Aspartate--tRNA(Asp/Asn) ligase (aspS) in Mycolicibacterium smegmatis

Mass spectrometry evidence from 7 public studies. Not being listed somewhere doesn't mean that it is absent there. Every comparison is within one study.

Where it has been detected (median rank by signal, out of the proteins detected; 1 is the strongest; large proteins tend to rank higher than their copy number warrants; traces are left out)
cultured cells	rank 390 of 3200 (6 studies, 300 to 890)

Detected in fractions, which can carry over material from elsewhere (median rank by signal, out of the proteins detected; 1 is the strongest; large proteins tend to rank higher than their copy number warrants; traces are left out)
cultured cells, soluble fraction	rank 100 of 1600 (1 study)
cultured cells, ribosomes	rank 430 of 3100 (1 study)